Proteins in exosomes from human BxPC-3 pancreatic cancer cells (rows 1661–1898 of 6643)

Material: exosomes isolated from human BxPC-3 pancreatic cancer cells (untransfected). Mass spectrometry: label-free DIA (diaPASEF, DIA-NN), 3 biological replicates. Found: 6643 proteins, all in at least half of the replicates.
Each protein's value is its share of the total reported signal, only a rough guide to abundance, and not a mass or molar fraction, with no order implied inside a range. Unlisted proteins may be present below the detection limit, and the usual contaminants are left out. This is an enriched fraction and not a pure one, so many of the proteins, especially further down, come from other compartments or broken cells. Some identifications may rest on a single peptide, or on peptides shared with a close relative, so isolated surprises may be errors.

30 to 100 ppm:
gene	accession	description	annotated in
AATK	Q6ZMQ8	Serine/threonine-protein kinase LMTK1	membrane and cytoplasm
ABCF2	Q9UG63	ATP-binding cassette sub-family F member 2	
ABR	Q12979	Active breakpoint cluster region-related protein	cell projection and dendritic spine
ABRAXAS2	Q15018	BRISC complex subunit Abraxas 2	cytoplasm and nucleus
ACP3	P15309	Prostatic acid phosphatase	secreted and cell membrane
ACSL3	O95573	Fatty acid CoA ligase Acsl3	mitochondrion and peroxisome
ACTA2	P62736	Actin, aortic smooth muscle	cytoplasm and cytoskeleton
AIFM1	O95831	Apoptosis-inducing factor 1, mitochondrial	mitochondrion and cytoplasm
AKR1B10	O60218	Aldo-keto reductase family 1 member B10	lysosome and secreted
ALPL	P05186	Alkaline phosphatase, tissue-nonspecific isozyme	cell membrane and extracellular vesicle membrane
ANK2	Q01484	Ankyrin-2	cytoplasm and cytoskeleton
APP	P05067	Amyloid-beta precursor protein	cell membrane and membrane
ARAP1	Q96P48	Arf-GAP with Rho-GAP domain, ANK repeat and PH domain-containing protein 1	cytoplasm and Golgi
ARL6IP4	Q66PJ3	ADP-ribosylation factor-like protein 6-interacting protein 4	nucleus and nucleolus
ARMC8	Q8IUR7	Armadillo repeat-containing protein 8	nucleus and cytoplasm
ARRB1	P49407	Beta-arrestin-1	cytoplasm and nucleus
ASL	P04424	Argininosuccinate lyase	
ATP5MG	O75964	ATP synthase F(0) complex subunit g, mitochondrial	mitochondrion
ATP6AP1	Q15904	V-type proton ATPase subunit S1	endoplasmic reticulum and cytoplasmic vesicle
ATP6AP2	O75787	Renin receptor	endoplasmic reticulum and lysosome
ATXN2L	Q8WWM7	Ataxin-2-like protein	membrane and cytoplasm
BAG5	Q9UL15	BAG family molecular chaperone regulator 5	
BAZ1B	Q9UIG0	Tyrosine-protein kinase BAZ1B	nucleus
BOLA2	Q9H3K6	BolA-like protein 2	cytoplasm and nucleus
BRCC3	P46736	Lys-63-specific deubiquitinase BRCC36	nucleus and cytoplasm
BRD4	O60885	Bromodomain-containing protein 4	nucleus and chromosome
BRK1	Q8WUW1	Protein BRICK1	cytoplasm and cytoskeleton
CAMK1	Q14012	Calcium/calmodulin-dependent protein kinase type 1	cytoplasm and nucleus
CAPN5	O15484	Calpain-5	
CAPN7	Q9Y6W3	Calpain-7	nucleus
CARM1	Q86X55	Histone-arginine methyltransferase CARM1	nucleus and cytoplasm
CASP3	P42574	Caspase-3	cytoplasm
CBS	P35520	Cystathionine beta-synthase	cytoplasm and nucleus
CC2D1B	Q5T0F9	Coiled-coil and C2 domain-containing protein 1B	nucleus
CCDC22	O60826	Coiled-coil domain-containing protein 22	endosome and cytoplasm
CCDC93	Q567U6	Coiled-coil domain-containing protein 93	early endosome
CD109	Q6YHK3	CD109 antigen	cell membrane
CD209	Q9NNX6	CD209 antigen	cell membrane and secreted
CD46	P15529	Membrane cofactor protein	cytoplasmic vesicle and secretory vesicle
CD55	P08174	Complement decay-accelerating factor	cell membrane and secreted
CD83	Q01151	CD83 antigen	membrane
CEACAM1	P13688	Cell adhesion molecule CEACAM1	cell membrane and lateral cell membrane
CEACAM6	P40199	Cell adhesion molecule CEACAM6	cell membrane and apical cell membrane
CEP55	Q53EZ4	Centrosomal protein of 55 kDa	cytoplasm and cytoskeleton
CEPT1	Q9Y6K0	Choline/ethanolaminephosphotransferase 1	endoplasmic reticulum and nucleus
CISD2	Q8N5K1	CDGSH iron-sulfur domain-containing protein 2	endoplasmic reticulum and mitochondrion
CNPY2	Q9Y2B0	Protein canopy homolog 2	endoplasmic reticulum
COMMD4	Q9H0A8	COMM domain-containing protein 4	cytoplasm and nucleus
COPS4	Q9BT78	COP9 signalosome complex subunit 4	cytoplasm and nucleus
COX4I1	P13073	Cytochrome c oxidase subunit 4 isoform 1, mitochondrial	mitochondrion
CPQ	Q9Y646	Carboxypeptidase Q	endoplasmic reticulum and Golgi
CSF1R	P07333	Macrophage colony-stimulating factor 1 receptor	cell membrane
CTBP1	Q13363	C-terminal-binding protein 1	cytoplasm and nucleus
CUL2	Q13617	Cullin-2	nucleus
CYB5A	P00167	Cytochrome b5	endoplasmic reticulum and microsome membrane
CYBA	P13498	Cytochrome b-245 light chain	cell membrane
DAB2	P98082	Disabled homolog 2	cytoplasm and cytoplasmic vesicle
DAD1	P61803	Dolichyl-diphosphooligosaccharide--protein glycosyltransferase subunit DAD1	endoplasmic reticulum
DDX47	Q9H0S4	Probable ATP-dependent RNA helicase DDX47	nucleus and nucleolus
DENND10	Q8TCE6	DENN domain-containing protein 10	late endosome
DHCR24	Q15392	Delta(24)-sterol reductase	endoplasmic reticulum and Golgi
DNAJB1	P25685	DnaJ homolog subfamily B member 1	cytoplasm and nucleus
DNAJB11	Q9UBS4	DnaJ homolog subfamily B member 11	endoplasmic reticulum
DNAJC2	Q99543	DnaJ homolog subfamily C member 2	nucleus and cytoplasm
DOK3	Q7L591	Docking protein 3	cytoplasm and cell membrane
DYNLT1	P63172	Dynein light chain Tctex-type 1	Golgi and cytoplasm
EEF1E1	O43324	Eukaryotic translation elongation factor 1 epsilon-1	cytoplasm and cytosol
EFEMP1	Q12805	EGF-containing fibulin-like extracellular matrix protein 1	secreted and extracellular space
EIF2A	Q9BY44	Eukaryotic translation initiation factor 2A	
EIF3K	Q9UBQ5	Eukaryotic translation initiation factor 3 subunit K	nucleus and cytoplasm
EIF4G2	P78344	Eukaryotic translation initiation factor 4 gamma 2	
EPHX1	P07099	Epoxide hydrolase 1	microsome membrane and endoplasmic reticulum
ERBIN	Q96RT1	Erbin	cell junction and hemidesmosome
ERGIC2	Q96RQ1	Endoplasmic reticulum-Golgi intermediate compartment protein 2	endoplasmic reticulum and Golgi
EVL	Q9UI08	Ena/VASP-like protein	cytoplasm and cytoskeleton
FAH	P16930	Fumarylacetoacetase	
FCAR	P24071	Immunoglobulin alpha Fc receptor	cell membrane and secreted
FN3KRP	Q9HA64	Ketosamine-3-kinase	
FUBP1	Q96AE4	Far upstream element-binding protein 1	nucleus
FUBP3	Q96I24	Far upstream element-binding protein 3	nucleus
GAPVD1	Q14C86	GTPase-activating protein and VPS9 domain-containing protein 1	membrane and endosome
GAS6	Q14393	Growth arrest-specific protein 6	secreted
GFPT1	Q06210	Glutamine--fructose-6-phosphate aminotransferase [isomerizing] 1	
GFUS	Q13630	GDP-L-fucose synthase	
GNG10	P50151	Guanine nucleotide-binding protein G(I)/G(S)/G(O) subunit gamma-10	cell membrane
GNPDA1	P46926	Glucosamine-6-phosphate deaminase 1	cytoplasm
GNPNAT1	Q96EK6	Glucosamine 6-phosphate N-acetyltransferase	Golgi and endosome membrane
GOLM1	Q8NBJ4	Golgi membrane protein 1	Golgi
GPHN	Q9NQX3	Gephyrin	postsynaptic cell membrane and cell membrane
GRN	P28799	Progranulin	secreted and lysosome
GSK3B	P49841	Glycogen synthase kinase-3 beta	cytoplasm and nucleus
GYG1	P46976	Glycogenin-1	cytoplasm and nucleus
GYS1	P13807	Glycogen [starch] synthase, muscle	
HCFC1	P51610	Host cell factor 1	cytoplasm and nucleus
HDGFL2	Q7Z4V5	Hepatoma-derived growth factor-related protein 2	nucleus and cytoplasm
HK3	P52790	Hexokinase-3	
HLF	Q16534	Hepatic leukemia factor	nucleus
HNRNPLL	Q8WVV9	Heterogeneous nuclear ribonucleoprotein L-like	
HRAS	P01112	GTPase HRas	cell membrane and Golgi
HYCC1	Q9BYI3	Hyccin	cytoplasm and cytosol
IARS2	Q9NSE4	Isoleucine--tRNA ligase, mitochondrial	mitochondrion
IFNGR1	P15260	Interferon gamma receptor 1	cell membrane
IL10RB	Q08334	Interleukin-10 receptor subunit beta	membrane
INSR	P06213	Insulin receptor	cell membrane and late endosome
ISG15	P05161	Ubiquitin-like protein ISG15	cytoplasm and secreted
JAK1	P23458	Tyrosine-protein kinase JAK1	endomembrane system
KDM1A	O60341	Lysine-specific histone demethylase 1A	nucleus and chromosome
KIF23	Q02241	Kinesin-like protein KIF23	nucleus and cytoplasm
KPNA6	O60684	Importin subunit alpha-7	
LARP1	Q6PKG0	La-related protein 1	cytoplasm and cytoplasmic granule
LCP2	Q13094	Lymphocyte cytosolic protein 2	cytoplasm
LILRB4	Q8NHJ6	Leukocyte immunoglobulin-like receptor subfamily B member 4	cell membrane
LRCH4	O75427	Leucine-rich repeat and calponin homology domain-containing protein 4	cell membrane
LRRC3	Q9BY71	Leucine-rich repeat-containing protein 3	membrane
LRRC57	Q8N9N7	Leucine-rich repeat-containing protein 57	membrane
LRRFIP1	Q32MZ4	Leucine-rich repeat flightless-interacting protein 1	nucleus and cytoplasm
LTA4H	P09960	Leukotriene A-4 hydrolase	cytoplasm
MAPK1IP1L	Q8NDC0	MAPK-interacting and spindle-stabilizing protein-like	
MARS1	P56192	Methionine--tRNA ligase, cytoplasmic	cytoplasm and cytosol
ME2	P23368	NAD-dependent malic enzyme, mitochondrial	mitochondrion
MEF2D	Q14814	Myocyte-specific enhancer factor 2D	nucleus
MFSD10	Q14728	Major facilitator superfamily domain-containing protein 10	nucleus and cell membrane
MINK1	Q8N4C8	Misshapen-like kinase 1	cytoplasm and postsynaptic density
MOCS3	O95396	Adenylyltransferase and sulfurtransferase MOCS3	cytoplasm and cytosol
MON2	Q7Z3U7	Protein MON2 homolog	early endosome membrane
MSTO1	Q9BUK6	Protein misato homolog 1	mitochondrion and cytoplasm
MT-ATP6	P00846	ATP synthase F(0) complex subunit a	mitochondrion
MTCH2	Q9Y6C9	Mitochondrial carrier homolog 2	mitochondrion
MTSS1	O43312	Protein MTSS 1	cytoplasm and cytoskeleton
MVB12B	Q9H7P6	Multivesicular body subunit 12B	endosome and late endosome membrane
MYG1	Q9HB07	MYG1 exonuclease	nucleus and nucleoplasm
MYO1C	O00159	Unconventional myosin-Ic	cytoplasm and nucleus
MYOF	Q9NZM1	Myoferlin	cell membrane and nucleus
NAT10	Q9H0A0	RNA cytidine acetyltransferase	nucleus and nucleolus
NCAPD2	Q15021	Condensin complex subunit 1	nucleus and cytoplasm
NCF4	Q15080	Neutrophil cytosol factor 4	cytoplasm and cytosol
NDUFB10	O96000	NADH dehydrogenase [ubiquinone] 1 beta subcomplex subunit 10	mitochondrion
NIT2	Q9NQR4	Omega-amidase NIT2	cytoplasm
NOTCH1	P46531	Neurogenic locus notch homolog protein 1	cell membrane and late endosome membrane
NOTCH2	Q04721	Neurogenic locus notch homolog protein 2	cell membrane and nucleus
NRDC	O43847	Nardilysin	mitochondrion and cell projection
NUMA1	Q14980	Nuclear mitotic apparatus protein 1	nucleus and nucleoplasm
NUP93	Q8N1F7	Nuclear pore complex protein Nup93	nucleus and nuclear pore complex
OAS2	P29728	2'-5'-oligoadenylate synthase 2	cytoplasm and perinuclear region
PALS2	Q9NZW5	Protein PALS2	membrane
PCMT1	P22061	Protein-L-isoaspartate(D-aspartate) O-methyltransferase	cytoplasm and cytosol
PDHB	P11177	Pyruvate dehydrogenase E1 component subunit beta, mitochondrial	mitochondrion
PDZK1	Q5T2W1	Na(+)/H(+) exchange regulatory cofactor NHE-RF3	membrane and cell membrane
PHPT1	Q9NRX4	14 kDa phosphohistidine phosphatase	cytoplasm
PI4K2A	Q9BTU6	Phosphatidylinositol 4-kinase type 2-alpha	Golgi and membrane raft
PIK3CD	O00329	Phosphatidylinositol 4,5-bisphosphate 3-kinase catalytic subunit delta isoform	cytoplasm
PIP4P1	Q86T03	Type 1 phosphatidylinositol 4,5-bisphosphate 4-phosphatase	late endosome membrane and lysosome
PIP5K1C	O60331	Phosphatidylinositol 4-phosphate 5-kinase type-1 gamma	cell membrane and endomembrane system
PKN1	Q16512	Serine/threonine-protein kinase N1	cytoplasm and nucleus
PLA2G4A	P47712	Cytosolic phospholipase A2	cytoplasm and Golgi
PLD4	Q96BZ4	5'-3' exonuclease PLD4	endoplasmic reticulum and Golgi
PLEKHF1	Q96S99	Pleckstrin homology domain-containing family F member 1	nucleus and cytoplasm
PLOD3	O60568	Multifunctional procollagen lysine hydroxylase and glycosyltransferase LH3	rough endoplasmic reticulum and endoplasmic reticulum
PMVK	Q15126	Phosphomevalonate kinase	cytoplasm and cytosol
PNN	Q9H307	Pinin	nucleus and cell junction
POLD1	P28340	DNA polymerase delta catalytic subunit	nucleus
POLR2B	P30876	DNA-directed RNA polymerase II subunit RPB2	nucleus
POLR2E	P19388	DNA-directed RNA polymerases I, II, and III subunit RPABC1	nucleus and nucleolus
POR	P16435	NADPH--cytochrome P450 reductase	endoplasmic reticulum
PPAT	Q06203	Amidophosphoribosyltransferase	
PRPF6	O94906	Pre-mRNA-processing factor 6	nucleus and nucleoplasm
PSME3	P61289	Proteasome activator complex subunit 3	nucleus and cytoplasm
PSMG2	Q969U7	Proteasome assembly chaperone 2	nucleus
PTGS1	P23219	Prostaglandin G/H synthase 1	microsome membrane and endoplasmic reticulum
PTPN12	Q05209	Tyrosine-protein phosphatase non-receptor type 12	cytoplasm and cell junction
PTPRA	P18433	Receptor-type tyrosine-protein phosphatase alpha	cell membrane and cell junction
PURB	Q96QR8	Transcriptional regulator protein Pur-beta	nucleus
QKI	Q96PU8	KH domain-containing RNA-binding protein QKI	nucleus and cytoplasm
RAB27B	O00194	Ras-related protein Rab-27B	membrane and late endosome
RAB9A	P51151	Ras-related protein Rab-9A	cell membrane and endoplasmic reticulum
RABL3	Q5HYI8	Rab-like protein 3	
RAVER1	A0A087WZ13	Ribonucleoprotein, PTB binding 1	
RER1	O15258	Protein RER1	Golgi
RFC2	P35250	Replication factor C subunit 2	nucleus
RHAG	Q02094	Ammonium transporter Rh type A	membrane
RNASET2	O00584	Ribonuclease T2	secreted and lysosome
ROCK1	Q13464	Rho-associated protein kinase 1	cytoplasm and cytoskeleton
RRAGA	Q7L523	Ras-related GTP-binding protein A	cytoplasm and nucleus
RTF1	Q92541	RNA polymerase-associated protein RTF1 homolog	nucleus and nucleoplasm
RTN4	Q9NQC3	Reticulon-4	endoplasmic reticulum and cell membrane
SAMD1	Q6SPF0	Sterile alpha motif domain-containing protein 1	nucleus and chromosome
SCAMP1	O15126	Secretory carrier-associated membrane protein 1	Golgi and recycling endosome membrane
SEC62	Q99442	Translocation protein SEC62	endoplasmic reticulum
SERBP1	Q8NC51	SERPINE1 mRNA-binding protein 1	cytoplasm and nucleus
SERPINB1	P30740	Leukocyte elastase inhibitor	secreted and cytoplasm
SF1	Q15637	Splicing factor 1	nucleus
SF3A2	Q15428	Splicing factor 3A subunit 2	nucleus
SF3B5	Q9BWJ5	Splicing factor 3B subunit 5	nucleus
SGTA	O43765	Small glutamine-rich tetratricopeptide repeat-containing protein alpha	cytoplasm and nucleus
SHC1	P29353	SHC-transforming protein 1	cytoplasm and cell junction
SLC17A5	Q9NRA2	Sialin	basolateral cell membrane and cytoplasmic vesicle
SLC30A7	Q8NEW0	Zinc transporter 7	Golgi and cytoplasmic vesicle
SLC6A11	P48066	Sodium- and chloride-dependent GABA transporter 3	cell membrane
SLC7A1	P30825	High affinity cationic amino acid transporter 1	cell membrane
SMARCB1	Q12824	SWI/SNF-related matrix-associated actin-dependent regulator of chromatin subfamily B member 1	nucleus
SNRNP40	Q96DI7	U5 small nuclear ribonucleoprotein 40 kDa protein	nucleus
SNRPA1	P09661	U2 small nuclear ribonucleoprotein A'	nucleus
SPCS3	P61009	Signal peptidase complex subunit 3	endoplasmic reticulum
SPPL2A	Q8TCT8	Signal peptide peptidase-like 2A	late endosome membrane and lysosome
SRPRA	P08240	Signal recognition particle receptor subunit alpha	endoplasmic reticulum
STAM	Q92783	Signal transducing adapter molecule 1	cytoplasm and early endosome membrane
STING1	Q86WV6	Stimulator of interferon genes protein	endoplasmic reticulum and cytoplasm
TBCD	Q9BTW9	Tubulin-specific chaperone D	cell junction and tight junction
TBL2	Q9Y4P3	Transducin beta-like protein 2	
TCHH	Q07283	Trichohyalin	
TDRD7	Q8NHU6	Tudor domain-containing protein 7	cytoplasm
THOC2	Q8NI27	THO complex subunit 2	nucleus and cytoplasm
THOC5	Q13769	THO complex subunit 5	nucleus and cytoplasm
TIPRL	O75663	TIP41-like protein	cytoplasm
TMEM258	P61165	Dolichyl-diphosphooligosaccharide--protein glycosyltransferase subunit TMEM258	membrane and endoplasmic reticulum
TNS3	Q68CZ2	Tensin-3	cell junction and focal adhesion
TOLLIP	Q9H0E2	Toll-interacting protein	cytoplasm and endosome
TOMM40	O96008	Mitochondrial import receptor subunit TOM40 homolog	mitochondrion
TOX4	O94842	TOX high mobility group box family member 4	nucleus and chromosome
TP53RK	Q96S44	EKC/KEOPS complex subunit TP53RK	cytoplasm and nucleus
TRAPPC11	Q7Z392	Trafficking protein particle complex subunit 11	Golgi
TRAPPC4	Q9Y296	Trafficking protein particle complex subunit 4	postsynaptic cell membrane and Golgi
TUBB3	Q13509	Tubulin beta-3 chain	cytoplasm and cytoskeleton
TYK2	P29597	Non-receptor tyrosine-protein kinase TYK2	
UBE2Z	Q9H832	Ubiquitin-conjugating enzyme E2 Z	cytoplasm and nucleus
UNC13D	Q70J99	Protein unc-13 homolog D	cytoplasm and membrane
UQCRC2	P22695	Cytochrome b-c1 complex subunit 2, mitochondrial	mitochondrion
USP10	Q14694	Ubiquitin carboxyl-terminal hydrolase 10	cytoplasm and nucleus
USP39	Q53GS9	Ubiquitin carboxyl-terminal hydrolase 39	nucleus
UTP18	Q9Y5J1	U3 small nucleolar RNA-associated protein 18 homolog	nucleus and nucleolus
UTP4	Q969X6	U3 small nucleolar RNA-associated protein 4 homolog	nucleus and nucleolus
VLDLR	P98155	Very low-density lipoprotein receptor	cell membrane and membrane
VPS11	Q9H270	Vacuolar protein sorting-associated protein 11 homolog	endosome and late endosome membrane
WDR11	Q9BZH6	WD repeat-containing protein 11	cytoplasm and cytoskeleton
WDR5	P61964	WD repeat-containing protein 5	nucleus
YTHDC1	Q96MU7	YTH domain-containing protein 1	nucleus
ZC3HAV1	Q7Z2W4	Zinc finger CCCH-type antiviral protein 1	cytoplasm and nucleus
ZNRD2	O60232	Protein ZNRD2	cytoplasm